**Inosine triphosphate pyrophosphatase (CG8891), Drosophila melanogaster**

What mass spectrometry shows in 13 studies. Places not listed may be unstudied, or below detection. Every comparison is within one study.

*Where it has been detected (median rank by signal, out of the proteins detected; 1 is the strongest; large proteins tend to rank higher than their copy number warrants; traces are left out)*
• S2R+ cells: #500 of 4200 (1 study)
• preblastoderm embryo extract: #470 of 2500 (1 study)
• larva: #1300 of 5100 (2 studies, 920 to 1700)
• S2 cells: #740 of 1400 (1 study)
• prepupa: #1700 of 6900 (1 study)
• whole body: #1200 of 3100 (3 studies, 660 to 1500)
• S2 cells (Drosophila melanogaster with Cricket paralysis virus): #800 of 1400 (1 study)
• testis: #1800 of 5700 (1 study)
• head: #1800 of 5300 (3 studies, 830 to 2300)
• embryo: #970 of 1600 (1 study)

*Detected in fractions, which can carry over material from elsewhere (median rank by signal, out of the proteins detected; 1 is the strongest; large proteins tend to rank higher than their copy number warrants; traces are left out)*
• L2-4 cells, cytoplasm: #380 of 3300 (1 study)
• L2-4 cells, membranes: #550 of 3900 (1 study)
• L2-4 cells, soluble nuclear extract: #960 of 3800 (1 study)